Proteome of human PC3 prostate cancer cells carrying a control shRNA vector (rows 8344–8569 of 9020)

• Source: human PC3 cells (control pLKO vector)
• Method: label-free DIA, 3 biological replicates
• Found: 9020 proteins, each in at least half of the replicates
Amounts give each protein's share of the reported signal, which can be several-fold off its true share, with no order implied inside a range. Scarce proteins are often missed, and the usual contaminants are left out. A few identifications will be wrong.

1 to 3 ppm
• ABCD4
• ABLIM2
• ACACB
• ACVR1B
• ADAMTS15
• ADCY7
• AGA
• AGGF1
• AKAP7
• ALKBH1
• ANKRD12
• APEX2
• AQP11
• ARHGAP11A
• ARHGEF3
• ARL8A
• ASB7
• ASB8
• ATRIP
• ATXN7L3
• AXIN1
• B3GNT3
• BAHD1
• BARD1
• BRSK1
• BTRC
• C1orf226
• C8orf76
• CA9
• CACNB3
• CARD6
• CCDC14
• CCDC149
• CCDC61
• CCSAP
• CD33
• CEP112
• CEP164
• CEP85L
• CGRRF1
• CHCHD10
• CHST3
• CLDN7
• CNKSR2
• CNTROB
• COQ10B
• CP
• CTSO
• CTSV
• CYSTM1
• CYTH3
• DDX12P
• DIPK1A
• DIPK1B
• DISP2
• DLG4
• DMTF1
• DNAAF9
• DOCK8
• DOP1A
• DUSP14
• EFR3B
• ELK1
• ELOF1
• ELOVL2
• EPB41L5
• EPHA1
• EXO1
• FAM110A
• FAM161A
• FASTK
• FDX2
• FGFR3
• FGFRL1
• FIRRM
• FLRT3
• FMN2
• FOXJ2
• FOXP4
• FZD4
• GADD45A
• GAS2L3
• GRHL2
• GTF3A
• HACD1
• HELB
• HOXA11
• HOXC8
• HSD17B8
• HYLS1
• ID1
• IFFO2
• IFT70B
• IKBKE
• IL4I1
• IRS2
• JADE2
• JOSD2
• KCTD7
• KDM4D
• KIF3C
• KLHL29
• KMT2D
• KPTN
• LIF
• LIX1L
• LMBRD1
• LMO4
• LRP4
• LTBP4
• LYRM1
• LZTS3
• MARK4
• MCF2L
• MECOM
• METTL17
• MID2
• MLXIP
• MMP13
• MMP16
• MMP23B
• MNT
• MPC1
• MPHOSPH9
• MPLKIP
• MPZL2
• MTUS1
• MYORG
• NAGS
• NAPEPLD
• NCKAP5L
• NEDD9
• NFE2L1
• NTNG1
• NTSR1
• NUFIP1
• ODAD2
• ODC1
• OXLD1
• PDE4A
• PEAR1
• PGAP1
• PHC1
• PHOSPHO1
• PLK2
• PMS2P11
• POC1B
• POC5
• POLL
• PRELID1
• PRSS35
• PTP4A3
• PTPRU
• RAB25
• RAB40B
• RAB9B
• RADIL
• RASSF5
• RGS2
• RMI1
• RXYLT1
• SCMH1
• SEMA3B
• SEMA4D
• SEMA4G
• SFR1
• SGSM3
• SH2B3
• SH2D3A
• SHC4
• SHISA3
• SIAH1
• SIAH2
• SLBP
• SLC23A2
• SLC29A2
• SLC9B2
• SNCB
• SNRNP48
• SPIRE2
• SREK1IP1
• SS18L1
• STX11
• TAF1B
• TBC1D9
• TCF3
• TEDC1
• TEN1
• TENM3
• TESK2
• TFAP4
• TLL1
• TMCO3
• TMEM120B
• TMEM127
• TMEM143
• TMEM268
• TMTC4
• TNFSF9
• TNRC18
• TRMT12
• TRMT13
• TRPV4
• TTC14
• TXNDC11
• USP1
• VASN
• WDR25
• YY1AP1
• ZBED1
• ZBED5
• ZBTB3
• ZBTB5
• ZCCHC10
• ZFHX3
• ZNF134
• ZNF20
• ZNF407
• ZNF408
• ZNF44
• ZNF480
• ZNF483
• ZNF484
• ZNF707
• ZNF823
• ZNF865